## Defa23 – Alpha-defensin 23 in Mus musculus

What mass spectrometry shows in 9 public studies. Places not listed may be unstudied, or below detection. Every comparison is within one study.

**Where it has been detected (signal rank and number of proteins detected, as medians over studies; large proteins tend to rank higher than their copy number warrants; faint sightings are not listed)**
• Paneth cells (Mus musculus with Salmonella enterica)  #11 of 4600 (1 study)
• Paneth cells  #13 of 4600 (1 study)
• intestine  #110 of 7800 (2 studies, 13 to 220)
• small intestine epithelium  #150 of 4900 (1 study)
• intestinal crypt (Paneth cell-enriched)  #150 of 1000 (1 study)
• ileum  #770 of 6100 (1 study)
• intestinal smooth muscle  #630 of 960 (1 study)
• intestinal villus  #650 of 1000 (1 study)
• intestinal crypts  #1300 of 3800 (2 studies, 160 to 2400)
• small intestine  #2200 of 6900 (1 study)

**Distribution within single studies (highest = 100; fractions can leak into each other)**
• intestinal crypt (Paneth cell-enriched) 100, intestinal smooth muscle 18, intestinal villus 16

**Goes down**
• laser-microdissected crypts of the ileum of adult C57BL mice | alcohol-containing diet vs pair-fed control diet | 37x (n=7)

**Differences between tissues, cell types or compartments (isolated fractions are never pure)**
• laser-capture microdissected regions of mouse small intestine | crypt region (Paneth cell-enriched) vs villi | 5.7x higher (n=3)
• laser-capture microdissected regions of mouse small intestine | crypt region (Paneth cell-enriched) vs smooth muscle | 5x higher (n=3)